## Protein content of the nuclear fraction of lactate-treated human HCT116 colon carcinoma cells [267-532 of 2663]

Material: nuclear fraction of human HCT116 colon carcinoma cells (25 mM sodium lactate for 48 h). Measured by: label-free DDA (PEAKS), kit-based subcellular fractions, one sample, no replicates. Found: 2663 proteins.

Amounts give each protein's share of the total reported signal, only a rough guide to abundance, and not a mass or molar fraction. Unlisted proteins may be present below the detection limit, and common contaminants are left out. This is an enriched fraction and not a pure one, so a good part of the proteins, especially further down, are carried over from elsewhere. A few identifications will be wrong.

Gene,Description,Amount (%),Usual location
NUP98,Nuclear pore complex protein Nup98-Nup96,0.063,nucleus and nuclear pore complex
ACTB,"Actin, cytoplasmic 1",0.063,cytoplasm and cytoskeleton
UTP20,Small subunit processome component 20 homolog,0.062,nucleus and nucleolus
SNRPF,Small nuclear ribonucleoprotein F,0.062,cytoplasm and cytosol
RPL7L1,Ribosomal protein uL30-like,0.062,
RPS3,Small ribosomal subunit protein uS3,0.061,cytoplasm and nucleus
CEBPZ,CCAAT/enhancer-binding protein zeta,0.061,nucleus
VDAC2,Non-selective voltage-gated ion channel VDAC2,0.06,mitochondrion and membrane
UTP4,U3 small nucleolar RNA-associated protein 4 homolog,0.06,nucleus and nucleolus
VAPA,Vesicle-associated membrane protein-associated protein A,0.06,endoplasmic reticulum and cell membrane
RPLP0,Large ribosomal subunit protein uL10,0.06,nucleus and cytoplasm
CYCS,Cytochrome c,0.06,mitochondrion
WDR46,WD repeat-containing protein 46,0.059,nucleus and nucleolus
SSBP1,"Single-stranded DNA-binding protein, mitochondrial",0.059,mitochondrion
HSPA9,"Stress-70 protein, mitochondrial",0.059,mitochondrion and nucleus
IQGAP1,Ras GTPase-activating-like protein IQGAP1,0.059,cell membrane and nucleus
MRTO4,mRNA turnover protein 4 homolog,0.058,nucleus and nucleolus
TRA2A,Transformer-2 protein homolog alpha,0.058,nucleus
YBX1,Y-box-binding protein 1,0.058,cytoplasm and nucleus
RPLP2,Large ribosomal subunit protein P2,0.058,
TOR1AIP1,Torsin-1A-interacting protein 1,0.057,nucleus
RBM3,RNA-binding protein 3,0.057,nucleus and cytoplasm
RPS14,Small ribosomal subunit protein uS11,0.057,cytoplasm and nucleus
SLC25A1,"Tricarboxylate transport protein, mitochondrial",0.056,mitochondrion
SNW1,SNW domain-containing protein 1,0.056,nucleus
UTP14A,U3 small nucleolar RNA-associated protein 14 homolog A,0.055,nucleus and nucleolus
SMC3,Structural maintenance of chromosomes protein 3,0.055,nucleus and chromosome
UTP18,U3 small nucleolar RNA-associated protein 18 homolog,0.055,nucleus and nucleolus
SPTAN1,"Spectrin alpha chain, non-erythrocytic 1",0.055,cytoplasm and cytoskeleton
NUDT21,Cleavage and polyadenylation specificity factor subunit 5,0.055,nucleus and cytoplasm
NOL10,Nucleolar protein 10,0.054,nucleus and nucleolus
MPHOSPH10,U3 small nucleolar ribonucleoprotein protein MPP10,0.054,nucleus and nucleolus
RRP1B,Ribosomal RNA processing protein 1 homolog B,0.054,nucleus and nucleolus
NOL6,Nucleolar protein 6,0.054,nucleus and nucleolus
HSP90AB1,Heat shock protein HSP 90-beta,0.054,cytoplasm and melanosome
NOLC1,Nucleolar and coiled-body phosphoprotein 1,0.053,nucleus and nucleolus
MANF,Mesencephalic astrocyte-derived neurotrophic factor,0.052,secreted and endoplasmic reticulum
FIP1L1,Pre-mRNA 3'-end-processing factor FIP1,0.052,nucleus
HNRNPUL1,Heterogeneous nuclear ribonucleoprotein U-like protein 1,0.052,nucleus
DDB1,DNA damage-binding protein 1,0.052,cytoplasm and nucleus
RPF2,Ribosome production factor 2 homolog,0.052,nucleus and nucleolus
SF3A2,Splicing factor 3A subunit 2,0.052,nucleus
DDOST,Dolichyl-diphosphooligosaccharide--protein glycosyltransferase 48 kDa subunit,0.052,endoplasmic reticulum
MKI67,Proliferation marker protein Ki-67,0.052,chromosome and nucleus
SPTBN1,"Spectrin beta chain, non-erythrocytic 1",0.051,cytoplasm and cytoskeleton
RPS9,Small ribosomal subunit protein uS4,0.051,cytoplasm and nucleus
LBR,Delta(14)-sterol reductase LBR,0.051,nucleus and endoplasmic reticulum
MYO6,Unconventional myosin-VI,0.051,Golgi and nucleus
ZFR,Zinc finger RNA-binding protein,0.051,nucleus and cytoplasm
TFAM,"Transcription factor A, mitochondrial",0.051,mitochondrion
NUP133,Nuclear pore complex protein Nup133,0.05,nucleus and nuclear pore complex
RPS16,Small ribosomal subunit protein uS9,0.05,cytoplasm and nucleus
SART1,U4/U6.U5 tri-snRNP-associated protein 1,0.05,nucleus
RPSA,Small ribosomal subunit protein uS2,0.05,cell membrane and cytoplasm
RRP1,Ribosomal RNA processing protein 1 homolog A,0.05,nucleus and nucleolus
SYMPK,Symplekin,0.049,cytoplasm and cytoskeleton
PCBP1,Poly(rC)-binding protein 1,0.049,nucleus and cytoplasm
VRK1,Serine/threonine-protein kinase VRK1,0.048,nucleus and cytoplasm
KRR1,KRR1 small subunit processome component homolog,0.048,nucleus and nucleolus
PYCR1,"Pyrroline-5-carboxylate reductase 1, mitochondrial",0.048,mitochondrion
RPL14,Large ribosomal subunit protein eL14,0.048,cytoplasm
NOL11,Nucleolar protein 11,0.048,nucleus and nucleolus
ALDH18A1,Delta-1-pyrroline-5-carboxylate synthase,0.048,mitochondrion
CHTOP,Chromatin target of PRMT1 protein,0.048,nucleus and nucleolus
SND1,Staphylococcal nuclease domain-containing protein 1,0.048,cytoplasm and nucleus
GTF2I,General transcription factor II-I,0.048,cytoplasm and nucleus
TOMM70,Mitochondrial import receptor subunit TOM70,0.048,mitochondrion
HSPB1,Heat shock protein beta-1,0.048,cytoplasm and nucleus
RPL15,Large ribosomal subunit protein eL15,0.047,cytoplasm
RPL30,Large ribosomal subunit protein eL30,0.047,cytoplasm
EIF2S1,Eukaryotic translation initiation factor 2 subunit 1,0.047,cytoplasm and stress granule
TP53BP1,TP53-binding protein 1,0.047,nucleus and chromosome
AATF,Protein AATF,0.047,nucleus and nucleolus
EWSR1,RNA-binding protein EWS,0.047,nucleus and cytoplasm
IGF2BP2,Insulin-like growth factor 2 mRNA-binding protein 2,0.047,nucleus and cytoplasm
SUN2,SUN domain-containing protein 2,0.046,nucleus and endosome membrane
MYO1C,Unconventional myosin-Ic,0.046,cytoplasm and nucleus
NOC4L,Nucleolar complex protein 4 homolog,0.046,nucleus and nucleolus
DCAF13,DDB1- and CUL4-associated factor 13,0.046,nucleus and nucleolus
NIP7,60S ribosome subunit biogenesis protein NIP7 homolog,0.046,nucleus and nucleolus
NUP160,Nuclear pore complex protein Nup160,0.045,nucleus and nuclear pore complex
API5,Apoptosis inhibitor 5,0.045,nucleus and cytoplasm
EEF1G,Elongation factor 1-gamma,0.045,
SMCHD1,Structural maintenance of chromosomes flexible hinge domain-containing protein 1,0.045,chromosome
PSPC1,Paraspeckle component 1,0.045,nucleus and nucleolus
LEMD3,Inner nuclear membrane protein Man1,0.045,nucleus
HNRNPH2,Heterogeneous nuclear ribonucleoprotein H2,0.045,nucleus and nucleoplasm
CPSF1,Cleavage and polyadenylation specificity factor subunit 1,0.044,nucleus and nucleoplasm
RPL8,Large ribosomal subunit protein uL2,0.044,cytoplasm
SF3B4,Splicing factor 3B subunit 4,0.044,nucleus
RCL1,RNA 3'-terminal phosphate cyclase-like protein,0.044,nucleus and nucleolus
SF3B6,Splicing factor 3B subunit 6,0.043,nucleus
RPL18A,Large ribosomal subunit protein eL20,0.043,cytoplasm
POGZ,Pogo transposable element with ZNF domain,0.043,nucleus and chromosome
LUC7L3,Luc7-like protein 3,0.043,nucleus
RPL10,Large ribosomal subunit protein uL16,0.043,cytoplasm
RPS13,Small ribosomal subunit protein uS15,0.043,cytoplasm and nucleus
PPAN,Suppressor of SWI4 1 homolog,0.043,nucleus and nucleolus
FUBP1,Far upstream element-binding protein 1,0.043,nucleus
CCDC47,PAT complex subunit CCDC47,0.042,endoplasmic reticulum and rough endoplasmic reticulum membrane
THOC2,THO complex subunit 2,0.042,nucleus and cytoplasm
RPS11,Small ribosomal subunit protein uS17,0.042,cytoplasm and nucleus
PRDX1,Peroxiredoxin-1,0.042,cytoplasm and melanosome
PTRH2,"Peptidyl-tRNA hydrolase 2, mitochondrial",0.042,mitochondrion
RPS2,Small ribosomal subunit protein uS5,0.041,cytoplasm and nucleus
PPIF,"Peptidyl-prolyl cis-trans isomerase F, mitochondrial",0.041,mitochondrion
WDR74,WD repeat-containing protein 74,0.041,nucleus and nucleolus
RUVBL1,RuvB-like 1,0.041,nucleus and nucleoplasm
DDX46,Probable ATP-dependent RNA helicase DDX46,0.041,nucleus and cajal body
AQR,RNA helicase aquarius,0.041,nucleus and nucleoplasm
MDC1,Mediator of DNA damage checkpoint protein 1,0.041,nucleus and chromosome
HMGB3,High mobility group protein B3,0.041,nucleus and chromosome
NCBP1,Nuclear cap-binding protein subunit 1,0.04,nucleus and cytoplasm
RPS12,Small ribosomal subunit protein eS12,0.04,cytoplasm and nucleus
RPLP1,Large ribosomal subunit protein P1,0.04,
DDX24,ATP-dependent RNA helicase DDX24,0.039,cytoplasm and nucleus
DAZAP1,DAZ-associated protein 1,0.039,cytoplasm and nucleus
EPPK1,Epiplakin,0.039,cytoplasm and cytoskeleton
RPL11,Large ribosomal subunit protein uL5,0.039,nucleus and nucleolus
IMMT,MICOS complex subunit MIC60,0.039,mitochondrion
IK,Protein Red,0.039,nucleus and nucleoplasm
HADHA,"Trifunctional enzyme subunit alpha, mitochondrial",0.039,mitochondrion
RBM15,RNA-binding protein 15,0.039,nucleus and nucleoplasm
DSP,Desmoplakin,0.039,cell junction and desmosome
NUP107,Nuclear pore complex protein Nup107,0.039,nucleus and nuclear pore complex
BRD2,Bromodomain-containing protein 2,0.039,nucleus and chromosome
SRSF11,Serine/arginine-rich splicing factor 11,0.038,nucleus
MRRF,"Ribosome-recycling factor, mitochondrial",0.038,mitochondrion
CCAR1,Cell division cycle and apoptosis regulator protein 1,0.038,cytoplasm and perinuclear region
LGALS1,Galectin-1,0.038,secreted and extracellular space
DNTTIP2,Deoxynucleotidyltransferase terminal-interacting protein 2,0.038,nucleus and nucleolus
SARNP,SAP domain-containing ribonucleoprotein,0.038,nucleus
RPS6,Small ribosomal subunit protein eS6,0.037,cytoplasm and nucleus
SRSF6,Serine/arginine-rich splicing factor 6,0.037,nucleus
RPL22,Large ribosomal subunit protein eL22,0.037,cytoplasm
VDAC1,Non-selective voltage-gated ion channel VDAC1,0.037,mitochondrion and cell membrane
MTREX,Exosome RNA helicase MTR4,0.037,nucleus and nucleoplasm
CIRBP,Cold-inducible RNA-binding protein,0.036,nucleus and nucleoplasm
CBX1,Chromobox protein homolog 1,0.036,nucleus
H2AC21,Histone H2A type 2-B,0.036,nucleus and chromosome
LETM1,Mitochondrial proton/calcium exchanger protein,0.036,mitochondrion
NOL9,Polynucleotide 5'-hydroxyl-kinase NOL9,0.036,nucleus and nucleolus
RPL21,Large ribosomal subunit protein eL21,0.036,cytoplasm and cytosol
UTP25,U3 small nucleolar RNA-associated protein 25 homolog,0.036,nucleus and nucleolus
HSPE1,"10 kDa heat shock protein, mitochondrial",0.036,mitochondrion
SRP14,Signal recognition particle 14 kDa protein,0.035,cytoplasm
SEC61A1,Protein transport protein Sec61 subunit alpha isoform 1,0.035,endoplasmic reticulum
TCERG1,Transcription elongation regulator 1,0.035,nucleus
DDX52,Probable ATP-dependent RNA helicase DDX52,0.035,nucleus and nucleolus
RPL32,Large ribosomal subunit protein eL32,0.035,cytoplasm
MYL6,Myosin light polypeptide 6,0.035,
AHCTF1,Protein ELYS,0.035,cytoplasm and nucleus
RBM17,Splicing factor 45,0.035,nucleus
HSPA1A,Heat shock 70 kDa protein 1A,0.034,cytoplasm and nucleus
SAP18,Histone deacetylase complex subunit SAP18,0.034,nucleus and cytoplasm
TEX10,Testis-expressed protein 10,0.034,nucleus and nucleoplasm
ATP5PO,"ATP synthase peripheral stalk subunit OSCP, mitochondrial",0.034,mitochondrion
NCOA5,Nuclear receptor coactivator 5,0.034,nucleus
ATP5PD,"ATP synthase peripheral stalk subunit d, mitochondrial",0.034,mitochondrion
PLRG1,Pleiotropic regulator 1,0.034,nucleus
RPL27A,Large ribosomal subunit protein uL15,0.033,cytoplasm
LYAR,Cell growth-regulating nucleolar protein,0.033,nucleus and nucleolus
BCAS2,Pre-mRNA-splicing factor SPF27,0.033,nucleus and nucleolus
PRP4K,Serine/threonine-protein kinase PRP4 homolog,0.033,nucleus and chromosome
UTP6,U3 small nucleolar RNA-associated protein 6 homolog,0.033,nucleus and nucleolus
EEF1A2,Elongation factor 1-alpha 2,0.033,endoplasmic reticulum
UQCRC1,"Cytochrome b-c1 complex subunit 1, mitochondrial",0.033,mitochondrion
POLR2A,DNA-directed RNA polymerase II subunit RPB1,0.033,nucleus and cytoplasm
RPL13A,Large ribosomal subunit protein uL13,0.033,cytoplasm
WDR18,WD repeat-containing protein 18,0.033,nucleus and nucleolus
PCBP2,Poly(rC)-binding protein 2,0.033,nucleus and cytoplasm
DDX1,ATP-dependent RNA helicase DDX1,0.033,nucleus and cytoplasm
SMARCA4,SWI/SNF-related matrix-associated actin-dependent regulator of chromatin subfamily A member 4,0.032,nucleus
BUB3,Mitotic checkpoint protein BUB3,0.032,nucleus and chromosome
PHF5A,PHD finger-like domain-containing protein 5A,0.032,nucleus
RPL22L1,Ribosomal protein eL22-like,0.032,
DBN1,Drebrin,0.032,cytoplasm and cell projection
TOP2A,DNA topoisomerase 2-alpha,0.032,cytoplasm and nucleus
CANX,Calnexin,0.032,endoplasmic reticulum and mitochondrion
RANBP2,E3 SUMO-protein ligase RanBP2,0.032,nucleus and nuclear pore complex
NDUFV1,"NADH dehydrogenase [ubiquinone] flavoprotein 1, mitochondrial",0.032,mitochondrion
NSA2,Ribosome biogenesis protein NSA2 homolog,0.032,nucleus and nucleolus
CCDC86,Coiled-coil domain-containing protein 86,0.031,nucleus and chromosome
MTDH,Protein LYRIC,0.031,endoplasmic reticulum and nucleus
PHIP,PH-interacting protein,0.031,nucleus
NPM3,Nucleoplasmin-3,0.031,nucleus and nucleolus
RPS17,Small ribosomal subunit protein eS17,0.031,cytoplasm and nucleus
RPF1,Ribosome production factor 1,0.031,nucleus and nucleolus
ZC3H14,Zinc finger CCCH domain-containing protein 14,0.031,nucleus and cytoplasm
IMPDH2,Inosine-5'-monophosphate dehydrogenase 2,0.031,cytoplasm and nucleus
UBTF,Nucleolar transcription factor 1,0.031,nucleus and nucleolus
LAS1L,Ribosomal biogenesis protein LAS1L,0.031,nucleus and nucleolus
PDIA3,Protein disulfide-isomerase A3,0.03,endoplasmic reticulum and melanosome
RBM10,RNA-binding protein 10,0.03,nucleus
IGF2BP3,Insulin-like growth factor 2 mRNA-binding protein 3,0.03,nucleus and cytoplasm
NOP14,Nucleolar protein 14,0.03,nucleus and nucleolus
HDAC1,Histone deacetylase 1,0.03,nucleus
KPNB1,Importin subunit beta-1,0.03,cytoplasm and nucleus
TOP2B,DNA topoisomerase 2-beta,0.03,nucleus and nucleolus
DECR1,"2,4-dienoyl-CoA reductase [(3E)-enoyl-CoA-producing], mitochondrial",0.03,mitochondrion
TIAL1,Nucleolysin TIAR,0.03,nucleus and cytoplasm
DDX10,Probable ATP-dependent RNA helicase DDX10,0.03,cytoplasm and nucleus
CPNE3,Copine-3,0.03,nucleus and cytoplasm
CPSF2,Cleavage and polyadenylation specificity factor subunit 2,0.03,nucleus
EIF2S2,Eukaryotic translation initiation factor 2 subunit 2,0.029,cytoplasm and cytosol
CTNNA1,Catenin alpha-1,0.029,cytoplasm and cytoskeleton
AAAS,Aladin,0.029,nucleus and nuclear pore complex
CELF1,CUGBP Elav-like family member 1,0.029,nucleus and cytoplasm
RPS19,Small ribosomal subunit protein eS19,0.029,cytoplasm and nucleus
SLTM,SAFB-like transcription modulator,0.029,nucleus
PPIA,Peptidyl-prolyl cis-trans isomerase A,0.029,cytoplasm and secreted
MYH10,Myosin-10,0.029,cell projection and lamellipodium
SPCS2,Signal peptidase complex subunit 2,0.029,endoplasmic reticulum
MAK16,Protein MAK16 homolog,0.029,nucleus and nucleolus
PDCD6,Programmed cell death protein 6,0.029,endoplasmic reticulum and cytoplasmic vesicle
ACSL3,Fatty acid CoA ligase Acsl3,0.028,mitochondrion and peroxisome
CPSF3,Cleavage and polyadenylation specificity factor subunit 3,0.028,nucleus
PGAM5,"Serine/threonine-protein phosphatase PGAM5, mitochondrial",0.028,mitochondrion
ATP5PB,"ATP synthase peripheral stalk subunit b, mitochondrial",0.028,mitochondrion
LIG3,DNA ligase 3,0.028,mitochondrion and nucleus
RUVBL2,RuvB-like 2,0.028,nucleus and nucleoplasm
THOC1,THO complex subunit 1,0.028,nucleus and nucleoplasm
CKAP4,Cytoskeleton-associated protein 4,0.028,endoplasmic reticulum and cell membrane
RAD21,Double-strand-break repair protein rad21 homolog,0.028,nucleus and chromosome
RPS18,Small ribosomal subunit protein uS13,0.027,cytoplasm
CSNK2A1,Casein kinase II subunit alpha,0.027,nucleus
NOP16,Nucleolar protein 16,0.027,nucleus and nucleolus
RBM28,RNA-binding protein 28,0.027,nucleus and nucleolus
RAE1,mRNA export factor RAE1,0.027,cytoplasm and nucleus
ZNF326,DBIRD complex subunit ZNF326,0.027,nucleus
SEC13,Protein SEC13 homolog,0.027,cytoplasmic vesicle and copii-coated vesicle membrane
SMARCA1,SWI/SNF-related matrix-associated actin-dependent regulator of chromatin subfamily A member 1,0.027,nucleus and chromosome
CPSF7,Cleavage and polyadenylation specificity factor subunit 7,0.027,nucleus and cytoplasm
PBRM1,Protein polybromo-1,0.027,nucleus
PPIG,Peptidyl-prolyl cis-trans isomerase G,0.026,nucleus
RPL19,Large ribosomal subunit protein eL19,0.026,cytoplasm
SSR4,Translocon-associated protein subunit delta,0.026,endoplasmic reticulum
CAMK2D,Calcium/calmodulin-dependent protein kinase type II subunit delta,0.026,cell membrane and sarcolemma
CCAR2,Cell cycle and apoptosis regulator protein 2,0.026,nucleus and cytoplasm
BAZ2A,Bromodomain adjacent to zinc finger domain protein 2A,0.026,nucleus and nucleolus
RPL24,Large ribosomal subunit protein eL24,0.026,cytoplasm
SNRPB2,U2 small nuclear ribonucleoprotein B'',0.026,nucleus
CTNND1,Catenin delta-1,0.026,cell junction and adherens junction
SMARCC1,SWI/SNF complex subunit SMARCC1,0.026,nucleus and cytoplasm
NXF1,Nuclear RNA export factor 1,0.026,nucleus and nucleoplasm
PKM,Pyruvate kinase PKM,0.026,cytoplasm and nucleus
CENPV,Centromere protein V,0.025,chromosome and centromere
RCC2,Protein RCC2,0.025,nucleus and nucleolus
NUP35,Nucleoporin NUP35,0.025,nucleus and nuclear pore complex
MACROD1,ADP-ribose glycohydrolase MACROD1,0.025,nucleus
MYO1B,Unconventional myosin-Ib,0.025,
SUB1,Activated RNA polymerase II transcriptional coactivator p15,0.025,nucleus
YLPM1,YLP motif-containing protein 1,0.025,nucleus
KRI1,Protein KRI1 homolog,0.025,
SSR1,Translocon-associated protein subunit alpha,0.025,endoplasmic reticulum
RTCB,RNA-splicing ligase RtcB homolog,0.025,nucleus and cytoplasm
FEN1,Flap endonuclease 1,0.025,nucleus and nucleolus
PRPF4,U4/U6 small nuclear ribonucleoprotein Prp4,0.025,nucleus
AGPS,"Alkyldihydroxyacetonephosphate synthase, peroxisomal",0.025,peroxisome
SF1,Splicing factor 1,0.025,nucleus
LEMD2,LEM domain-containing protein 2,0.025,nucleus and cytoplasm
CHD2,Chromodomain-helicase-DNA-binding protein 2,0.024,nucleus
GSN,Gelsolin,0.024,cytoplasm and cytoskeleton
POLDIP3,Polymerase delta-interacting protein 3,0.024,nucleus and cytoplasm
LUC7L2,Putative RNA-binding protein Luc7-like 2,0.024,nucleus and nucleoplasm
XAB2,Pre-mRNA-splicing factor SYF1,0.024,nucleus